Oryza sativa Peroxidase (OJ1167_G06.124) [A0A0P0XAE1]

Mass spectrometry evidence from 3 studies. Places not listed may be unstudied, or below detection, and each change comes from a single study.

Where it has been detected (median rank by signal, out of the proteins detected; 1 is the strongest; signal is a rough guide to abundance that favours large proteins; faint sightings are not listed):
• leaf: rank 1900 of 7700 (2 studies, 790 to 3000)
• seedling: rank 1600 of 4200 (1 study)

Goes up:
• 150 mM NaCl (12 h) vs untreated, in leaves of two-week-old hydroponically grown rice plants: 2.2x (n=3)